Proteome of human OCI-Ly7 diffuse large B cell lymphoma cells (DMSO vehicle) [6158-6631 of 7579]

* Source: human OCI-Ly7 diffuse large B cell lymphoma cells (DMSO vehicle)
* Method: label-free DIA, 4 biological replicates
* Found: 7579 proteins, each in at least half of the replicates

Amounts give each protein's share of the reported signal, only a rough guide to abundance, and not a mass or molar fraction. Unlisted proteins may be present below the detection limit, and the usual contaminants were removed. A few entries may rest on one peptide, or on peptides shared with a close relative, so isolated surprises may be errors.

* POLK; 2.7 ppm
* TEX2; 2.7 ppm
* TRIM25; 2.7 ppm
* PDCD7; 2.6 ppm
* STRADA; 2.6 ppm
* ZC4H2; 2.6 ppm
* PLA2G7; 2.6 ppm
* TXNIP; 2.6 ppm
* NMRK1; 2.6 ppm
* POP5; 2.6 ppm
* TWNK; 2.6 ppm
* EMSY; 2.6 ppm
* FBXO11; 2.6 ppm
* ZNF865; 2.6 ppm
* CEP104; 2.6 ppm
* FHIP1B; 2.6 ppm
* KIF1B/KIF1C/KIF1A; 2.6 ppm
* NAPB; 2.6 ppm
* LAX1; 2.6 ppm
* TADA2A; 2.6 ppm
* ABHD6; 2.6 ppm
* PARS2; 2.6 ppm
* ANKRD46; 2.6 ppm
* TLR9; 2.6 ppm
* USP20; 2.6 ppm
* DST; 2.6 ppm
* VCPKMT; 2.6 ppm
* MYO9A; 2.6 ppm
* SCRN3; 2.6 ppm
* FANCB; 2.6 ppm
* ICE2; 2.6 ppm
* SLC9A6; 2.6 ppm
* ZNG1B/ZNG1A; 2.6 ppm
* ALKBH8; 2.6 ppm
* KRT7; 2.6 ppm
* NFX1; 2.5 ppm
* DPY30; 2.5 ppm, detected in 3 of 4
* IKBKE; 2.5 ppm
* CINP; 2.5 ppm
* HYCC2; 2.5 ppm
* ICE1; 2.5 ppm
* MID1IP1; 2.5 ppm
* RPP14; 2.5 ppm
* NR2C1; 2.5 ppm
* ATG4A; 2.5 ppm
* HPS3; 2.5 ppm
* CSGALNACT2; 2.5 ppm
* LMBRD2; 2.5 ppm
* CMC2; 2.5 ppm
* NCOA4; 2.5 ppm
* UBASH3A; 2.5 ppm
* TMEM63B; 2.5 ppm
* TNKS; 2.5 ppm
* ZNF672; 2.5 ppm
* PPM1K; 2.5 ppm, detected in 2 of 4
* NRDE2; 2.5 ppm
* HOMER3; 2.5 ppm
* CDK8; 2.5 ppm
* CRACR2A; 2.5 ppm
* CLEC2D; 2.5 ppm
* SYNJ1; 2.5 ppm
* RAB6C; 2.5 ppm
* PARD6B; 2.5 ppm
* CCDC186; 2.5 ppm
* LMO4; 2.5 ppm
* GAPDHS; 2.4 ppm
* CASK; 2.4 ppm
* ZNF101; 2.4 ppm
* TREX1; 2.4 ppm
* PIGW; 2.4 ppm
* TATDN2; 2.4 ppm
* VAMP4; 2.4 ppm
* SSH2; 2.4 ppm
* DCAF12; 2.4 ppm
* COX7C; 2.4 ppm, detected in 3 of 4
* TRADD; 2.4 ppm
* CEP192; 2.4 ppm
* SLC35B1; 2.4 ppm
* ATRAID; 2.4 ppm, detected in 3 of 4
* HECTD4; 2.4 ppm
* JUND; 2.4 ppm
* RNF187; 2.4 ppm
* LYZ; 2.4 ppm
* NUDT4; 2.4 ppm
* TNFSF9; 2.4 ppm
* AMBRA1; 2.4 ppm
* CCDC77; 2.4 ppm
* EPPK1; 2.4 ppm
* PEDS1; 2.4 ppm
* RAD51D; 2.4 ppm
* RBM47; 2.4 ppm
* SCAI; 2.4 ppm
* MCM9; 2.4 ppm
* ACAD10; 2.4 ppm
* AKAP10; 2.4 ppm
* AUTS2; 2.4 ppm
* KIAA0586; 2.4 ppm
* ARHGAP5; 2.4 ppm, detected in 3 of 4
* SSNA1; 2.4 ppm
* BCL9; 2.4 ppm
* FAHD1; 2.4 ppm
* SPINDOC; 2.4 ppm
* MOSPD1; 2.4 ppm
* ZDHHC5; 2.4 ppm
* PYROXD1; 2.4 ppm
* MAP2K5; 2.4 ppm
* DDX11/DDX11L8; 2.3 ppm
* AKIP1; 2.3 ppm
* VAV2; 2.3 ppm
* SARM1; 2.3 ppm
* ARRDC1; 2.3 ppm
* PLCB3; 2.3 ppm
* TNK2; 2.3 ppm
* RHBDD2; 2.3 ppm
* DOCK6; 2.3 ppm
* APAF1; 2.3 ppm
* EHBP1; 2.3 ppm
* MYORG; 2.3 ppm
* ZBTB10; 2.3 ppm
* ZNF7; 2.3 ppm, detected in 2 of 4
* FOXO1/FOXO6; 2.3 ppm
* TBCEL; 2.3 ppm
* SELENOI; 2.3 ppm
* YIPF6; 2.3 ppm
* ING2; 2.3 ppm
* LRRC8D; 2.3 ppm
* RUBCN; 2.3 ppm
* ADAT2; 2.3 ppm
* NUDT7; 2.3 ppm
* NF1; 2.3 ppm
* PHF20; 2.3 ppm
* GRAMD4; 2.3 ppm, detected in 3 of 4
* STXBP4; 2.3 ppm
* RBSN; 2.2 ppm
* SH2D3C; 2.2 ppm
* NDUFAF6; 2.2 ppm
* SORBS2; 2.2 ppm
* RBM18; 2.2 ppm
* MYO19; 2.2 ppm
* ZBTB1; 2.2 ppm
* ATXN1L; 2.2 ppm
* CNOT8; 2.2 ppm
* LIME1; 2.2 ppm
* CENPS; 2.2 ppm
* TTL; 2.2 ppm
* MBTD1; 2.2 ppm
* NCOA2; 2.2 ppm
* RASSF5; 2.2 ppm
* UBL3; 2.2 ppm, detected in 3 of 4
* FBXW4; 2.2 ppm
* SLC29A2; 2.2 ppm
* CFAP97; 2.2 ppm
* SARDH; 2.2 ppm
* WRAP73; 2.2 ppm
* MTMR8; 2.2 ppm
* CTDSP1; 2.2 ppm
* SDCCAG8; 2.2 ppm
* LUZP1; 2.2 ppm
* PHF21A; 2.2 ppm
* ZNF655; 2.2 ppm
* ETAA1; 2.2 ppm
* CPD; 2.2 ppm
* FAM177A1; 2.2 ppm
* TRDMT1; 2.2 ppm
* FYCO1; 2.2 ppm
* TCIRG1; 2.2 ppm
* C5orf24; 2.2 ppm
* UBAP1; 2.2 ppm
* SLC25A44; 2.1 ppm
* ZFP36L2; 2.1 ppm
* BCL2L11; 2.1 ppm
* RETREG2; 2.1 ppm
* DIPK2A; 2.1 ppm
* FARS2; 2.1 ppm
* SLC25A28; 2.1 ppm
* AIM2; 2.1 ppm
* NGRN; 2.1 ppm
* ZNF324; 2.1 ppm, detected in 3 of 4
* YIPF1; 2.1 ppm
* POC1B; 2.1 ppm, detected in 3 of 4
* TPRG1L; 2.1 ppm
* OXSM; 2.1 ppm
* ITPKB; 2.1 ppm
* CCDC28B; 2.1 ppm, detected in 3 of 4
* ATP13A3; 2.1 ppm
* OVCA2; 2.1 ppm
* SPICE1; 2.1 ppm
* SMYD2; 2.1 ppm
* PTPN12; 2.1 ppm
* PTS; 2.1 ppm
* ADCK5; 2.1 ppm
* KCNA3/KCNA1/KCNA2; 2.1 ppm
* ZNF668; 2.1 ppm
* CD1C; 2.1 ppm
* DNAJB5; 2.1 ppm
* AGA; 2.1 ppm
* FNDC3B; 2.1 ppm
* SETDB2; 2.1 ppm
* CENPN; 2.1 ppm
* POLR3G; 2 ppm
* CTIF; 2 ppm, detected in 3 of 4
* FAM117B; 2 ppm
* CCDC85B; 2 ppm, detected in 3 of 4
* GID4; 2 ppm
* SLC35E2B/SLC35E2A; 2 ppm
* BNIP2/ATCAY; 2 ppm
* AGFG2; 2 ppm
* RANBP6; 2 ppm
* FOXM1; 2 ppm
* SPIN4; 2 ppm
* AP5S1; 2 ppm
* ZDHHC3; 2 ppm
* FCRL5; 2 ppm
* TBC1D22B; 2 ppm
* SGK3; 2 ppm
* PDK2; 2 ppm
* GNB4; 2 ppm
* COP1; 2 ppm, detected in 3 of 4
* ACOX3; 2 ppm
* TMEM106A; 2 ppm
* PHYH; 2 ppm
* PHAF1; 2 ppm
* PNPLA4; 2 ppm
* PAFAH2; 2 ppm
* MFNG; 2 ppm
* TRAPPC9; 2 ppm
* UBOX5; 2 ppm
* AFF2; 2 ppm
* TNFRSF10B; 2 ppm
* NUDT6; 2 ppm
* RAB5IF; 2 ppm
* SAYSD1; 2 ppm
* C1orf50; 2 ppm
* DUSP28; 2 ppm
* SLC5A3; 2 ppm
* TARBP1; 2 ppm
* BTN2A1; 2 ppm
* USP12/USP46; 2 ppm
* MSL3; 2 ppm
* CDK17; 1.9 ppm
* BCOR; 1.9 ppm
* NAA80; 1.9 ppm
* SAC3D1; 1.9 ppm
* NAXD; 1.9 ppm
* IRF2BPL; 1.9 ppm
* ALMS1; 1.9 ppm
* PCGF1; 1.9 ppm
* TRPM7; 1.9 ppm
* C2orf69; 1.9 ppm
* LARP1B; 1.9 ppm
* DDX59; 1.9 ppm
* KLHDC3; 1.9 ppm
* THBS1; 1.9 ppm
* HCFC2; 1.9 ppm
* ASXL2; 1.9 ppm
* RFX3; 1.9 ppm
* KIF21B; 1.9 ppm
* RWDD2A; 1.9 ppm
* AMOTL1; 1.9 ppm, detected in 3 of 4
* TMEM168; 1.9 ppm, detected in 3 of 4
* ZNF724/ZNF273/ZNF85/…; 1.9 ppm
* CNNM4; 1.9 ppm
* HOMER1/HOMER2; 1.9 ppm
* ZNF250; 1.9 ppm
* WIPI1; 1.9 ppm
* HOOK2; 1.9 ppm
* SSX2IP; 1.9 ppm
* GPBP1L1; 1.9 ppm
* PLCXD1; 1.9 ppm
* SLC38A7; 1.9 ppm
* SFR1; 1.9 ppm
* GAMT; 1.9 ppm
* SNX30; 1.9 ppm
* NAGA; 1.9 ppm
* KRT8; 1.9 ppm
* RAP2C; 1.9 ppm
* ATP7A; 1.9 ppm
* TMEM238; 1.9 ppm
* KMT5C; 1.9 ppm
* UQCC5; 1.8 ppm
* KIF1C; 1.8 ppm
* FBXL15; 1.8 ppm
* OSBPL7; 1.8 ppm
* MPRIP; 1.8 ppm
* TOM1L2; 1.8 ppm
* GPANK1; 1.8 ppm
* DNAJC6; 1.8 ppm
* HDAC9; 1.8 ppm
* SLC2A3/SLC2A14; 1.8 ppm
* ASTE1; 1.8 ppm
* SIKE1; 1.8 ppm
* UBTD2; 1.8 ppm
* TYW3; 1.8 ppm
* C2CD2L; 1.8 ppm
* MTRF1L; 1.8 ppm
* ITFG1; 1.8 ppm
* IMMP2L; 1.8 ppm, detected in 2 of 4
* TDG; 1.8 ppm
* SNTA1; 1.8 ppm
* GPN3; 1.8 ppm
* TRIM4; 1.8 ppm
* S100A9; 1.8 ppm, detected in 2 of 4
* ITPR2; 1.8 ppm, detected in 3 of 4
* GARRE1; 1.8 ppm
* EXT2; 1.8 ppm, detected in 3 of 4
* AZI2; 1.8 ppm
* HPCAL1; 1.8 ppm
* DTD2; 1.8 ppm
* DPY19L3; 1.8 ppm
* RAB3A; 1.8 ppm
* TUBE1; 1.8 ppm
* KPNA5; 1.8 ppm
* DDHD2; 1.8 ppm
* SLC9A8; 1.8 ppm
* DPCD; 1.8 ppm
* TMTC3; 1.8 ppm
* ENDOG; 1.8 ppm
* PABIR2; 1.8 ppm
* ZMYND11; 1.8 ppm
* CACUL1; 1.8 ppm
* PDZD11; 1.8 ppm
* RALGAPA1; 1.8 ppm
* FBXL6; 1.8 ppm
* DNMT3B; 1.8 ppm
* TAF1A; 1.8 ppm
* DYNC2LI1; 1.8 ppm
* ZNF507; 1.8 ppm
* SNAP47; 1.7 ppm, detected in 3 of 4
* TAPT1; 1.7 ppm
* RUBCNL; 1.7 ppm
* FTL; 1.7 ppm
* PABIR1; 1.7 ppm
* SUV39H2; 1.7 ppm
* TWSG1; 1.7 ppm
* TP53BP2; 1.7 ppm
* ZNF414; 1.7 ppm
* TADA2B; 1.7 ppm
* FCRL1; 1.7 ppm
* FRRS1; 1.7 ppm, detected in 3 of 4
* TADA1; 1.7 ppm
* ZNF410; 1.7 ppm
* PRKAR1B; 1.7 ppm
* PIK3CB; 1.7 ppm
* KATNAL1; 1.7 ppm
* WDR53; 1.7 ppm
* ABI2; 1.7 ppm
* SLC25A42; 1.7 ppm
* ITFG2; 1.7 ppm
* SLC30A9; 1.7 ppm
* KCTD6; 1.7 ppm
* TAF1B; 1.7 ppm
* BCAS3; 1.7 ppm
* PIGM; 1.7 ppm, detected in 3 of 4
* TEPSIN; 1.7 ppm
* INIP; 1.7 ppm
* HEATR6; 1.7 ppm, detected in 3 of 4
* METTL17; 1.7 ppm
* MTMR2; 1.7 ppm
* ASXL1; 1.7 ppm
* C5orf34; 1.7 ppm
* ALG12; 1.7 ppm
* LATS1; 1.7 ppm
* WDR54; 1.7 ppm
* CABLES1; 1.7 ppm
* ZRANB3; 1.7 ppm
* RRN3; 1.6 ppm
* MLX; 1.6 ppm, detected in 3 of 4
* ZNF182/ZNF248/ZNF268; 1.6 ppm
* MKNK1; 1.6 ppm
* SCOC; 1.6 ppm, detected in 3 of 4
* PLEKHG2; 1.6 ppm
* TMEM39B; 1.6 ppm
* SIAE; 1.6 ppm
* SLC25A16; 1.6 ppm
* SLC6A6; 1.6 ppm
* SNX16; 1.6 ppm
* SIRT3; 1.6 ppm
* DXO; 1.6 ppm
* FAM8A1; 1.6 ppm
* FIZ1; 1.6 ppm
* ZBED5; 1.6 ppm
* ZCCHC2; 1.6 ppm
* CAMSAP2; 1.6 ppm
* ZC3H12A; 1.6 ppm
* MEIS3/MEIS1/MEIS2/…; 1.6 ppm
* ZBTB17; 1.6 ppm
* MORC4; 1.6 ppm, detected in 3 of 4
* TRPC4AP; 1.6 ppm
* MYNN; 1.6 ppm
* CCDC126; 1.6 ppm
* PRKCQ; 1.6 ppm
* SHPRH; 1.6 ppm
* SLC25A23; 1.6 ppm
* CBFA2T3; 1.6 ppm
* MCUB; 1.6 ppm
* SKIL; 1.6 ppm
* TPST2; 1.6 ppm
* PCGF5; 1.6 ppm
* ADAM22; 1.6 ppm, detected in 3 of 4
* DOP1B; 1.6 ppm
* DHRS11; 1.6 ppm
* STARD9/KIF9; 1.6 ppm, detected in 3 of 4
* PIMREG; 1.6 ppm, detected in 3 of 4
* DNLZ; 1.6 ppm
* PI4K2B; 1.6 ppm
* G6PC3; 1.6 ppm, detected in 3 of 4
* TNFAIP8L1; 1.6 ppm
* PTPRE; 1.6 ppm
* SNX14; 1.6 ppm
* AP3S2; 1.6 ppm
* B4GALT4; 1.6 ppm
* TMEM231; 1.6 ppm
* TMSB4X; 1.6 ppm, detected in 3 of 4
* SH3PXD2A; 1.5 ppm
* AZGP1; 1.5 ppm, detected in 3 of 4
* NHEJ1; 1.5 ppm
* SESN2; 1.5 ppm
* NDUFB2; 1.5 ppm
* DCTD; 1.5 ppm
* HELQ; 1.5 ppm
* HPS1; 1.5 ppm
* PPTC7; 1.5 ppm
* DCAF5; 1.5 ppm
* THUMPD2; 1.5 ppm
* ASAP1; 1.5 ppm
* SLC25A46; 1.5 ppm
* XPA; 1.5 ppm
* ALPK1; 1.5 ppm
* FBXO42; 1.5 ppm
* COPRS; 1.5 ppm
* KRT18; 1.5 ppm, detected in 2 of 4
* KHNYN; 1.5 ppm
* CCR10; 1.5 ppm
* TBC1D25; 1.5 ppm
* ZFTRAF1; 1.5 ppm
* ZNF451; 1.5 ppm
* FEM1A; 1.5 ppm
* APC; 1.5 ppm
* NADK2; 1.5 ppm
* UBE2E1; 1.5 ppm
* BRMS1; 1.5 ppm
* EXD2; 1.5 ppm
* QSOX1; 1.5 ppm
* MBLAC1; 1.5 ppm
* CASP6; 1.5 ppm
* MTFMT; 1.5 ppm
* TPGS1; 1.5 ppm
* TTC14; 1.5 ppm
* FIG4; 1.5 ppm
* ADAT1; 1.5 ppm
* NABP1; 1.5 ppm
* AP5M1; 1.5 ppm
* L3MBTL3; 1.5 ppm
* RAD51B; 1.5 ppm
* TGFB1; 1.5 ppm
* FCHSD1; 1.5 ppm
* KCTD20; 1.5 ppm
* RNF10; 1.4 ppm
* ING1; 1.4 ppm
* DTWD1; 1.4 ppm, detected in 3 of 4
* MAPK12; 1.4 ppm
* EPC2; 1.4 ppm
* PAGR1; 1.4 ppm
* AKTIP; 1.4 ppm
* NKIRAS1; 1.4 ppm
* PTGR3; 1.4 ppm
* IFNAR1; 1.4 ppm
* OXR1; 1.4 ppm
* TMEM35B; 1.4 ppm
* ZRSR2/ZRSR2P1; 1.4 ppm
* CYP2U1; 1.4 ppm
* KLHDC2; 1.4 ppm
* BCORL1; 1.4 ppm
* KBTBD2; 1.4 ppm